Polar metabolites in untreated human BT-474 breast cancer cells

BT-474 is a human breast ductal carcinoma cell line that carries an amplified HER2 gene and expresses estrogen receptor. The cells were grown in RPMI-1640 with dialyzed serum, given DMSO vehicle for 24 h, and extracted with cold methanol. A targeted panel covering amino acids, TCA cycle intermediates, cofactors, fatty acids and acyl-CoAs was measured by HILIC tandem mass spectrometry in negative ion mode.

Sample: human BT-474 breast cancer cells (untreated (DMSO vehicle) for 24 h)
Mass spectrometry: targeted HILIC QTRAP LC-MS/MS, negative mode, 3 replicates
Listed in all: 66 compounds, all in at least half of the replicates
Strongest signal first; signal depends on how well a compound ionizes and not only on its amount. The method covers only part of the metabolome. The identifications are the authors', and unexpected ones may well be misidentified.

CAR 2:0
Glutamic acid
Alanine
Taurine
Malic acid
Methionine
Aspartic acid
Isoleucine
Glutamine
Tyrosine
Tryptophan
Leucine
NAD+
Arginine
Serine
Proline
Asparagine
Histidine
Valine
2-Oxoglutaric acid
Glycine
Ornithine
Glucose
Pantothenic acid
Phenylalanine
Threonine
Pyridoxine
Biotin
Nicotinamide
myo-Inositol
Lysine
Palmitic acid
Fumaric acid
Butyric acid
Succinic acid
Pyruvic acid
Acetyl-CoA
FAD
Lactic acid
Coenzyme A
NADH
GSSG
Formic acid
Palmitoleic acid
Propionic acid
Cystine
Cysteine
Butyryl-CoA
Myristic acid
Citrulline
Palmitoyl-CoA
Folic acid
Stearic acid
Ascorbic acid
Oleoyl-CoA
Oxaloacetic acid
Uric acid
Palmitoleoyl-CoA
HMG-CoA
Malonyl-CoA
Myristoyl-CoA
Succinyl-CoA
Propionyl-CoA
Octanoyl-CoA
Lauroyl-CoA
Riboflavin

Acetylcarnitine gives the strongest signal, followed by free amino acids such as glutamate, alanine and methionine and by taurine and malate. Acyl-CoA thioesters and riboflavin sit at the bottom of the list.